# Isopalmitic acid

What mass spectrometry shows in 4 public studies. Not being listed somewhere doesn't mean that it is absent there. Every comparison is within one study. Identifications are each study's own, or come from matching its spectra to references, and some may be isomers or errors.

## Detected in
  scalp (Homo sapiens); 1 study
  heart (Mus musculus); 1 study
  liver (Mus musculus); 1 study
  cerebral cortex (Rattus norvegicus); 1 study

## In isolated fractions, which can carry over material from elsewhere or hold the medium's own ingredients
  egg, lipid extract (Apis mellifera); 1 study